Spock2, SPARC/osteonectin, cwcv and kazal like domains proteoglycan 2, Rattus norvegicus

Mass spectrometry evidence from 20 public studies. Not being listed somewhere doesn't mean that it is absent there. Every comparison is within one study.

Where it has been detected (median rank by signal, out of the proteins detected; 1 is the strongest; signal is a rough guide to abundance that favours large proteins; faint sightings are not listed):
• neurointermediate lobe of pituitary — no. 880 of 7400 (2 studies, 710 to 1100)
• cerebrospinal fluid — no. 420 of 730 (2 studies, 280 to 560)
• INS-1E cells — no. 1400 of 6300 (2 studies, 1200 to 1600)
• visual cortex — no. 900 of 1900 (1 study)
• nucleus accumbens — no. 2100 of 5900 (2 studies, 1900 to 2200)
• medial amygdala — no. 2000 of 4500 (1 study)
• frontal cortex — no. 2400 of 5800 (2 studies, 1200 to 3600)
• hippocampus — no. 3200 of 6800 (4 studies, 2800 to 4500)
• INS-1 cells — no. 3000 of 5000 (1 study)
• spinal cord — no. 4100 of 6700 (2 studies, 3300 to 4900)

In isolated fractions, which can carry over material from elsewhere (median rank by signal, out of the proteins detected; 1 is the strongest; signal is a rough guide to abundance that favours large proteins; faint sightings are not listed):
• cultured neuronal cells, culture medium — no. 59 of 2900 (1 study)
• INS-1E cells, membranes — no. 540 of 9300 (1 study)
• INS-1E cells, nucleus — no. 1600 of 9300 (1 study)

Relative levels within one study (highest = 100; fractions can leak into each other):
• fractions of INS-1E cells: membranes 100, whole 35, nucleus 31, cytoplasm 4

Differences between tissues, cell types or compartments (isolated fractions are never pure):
• synaptic vesicle fraction vs synaptosome fraction — Rattus norvegicus brain — 3.5x lower (n=3)
• cytoplasm vs total lysate — Rattus norvegicus INS-1E cells — 9.6x lower (n=3)
• membrane fraction vs total lysate — Rattus norvegicus INS-1E cells — 2.2x higher (n=3)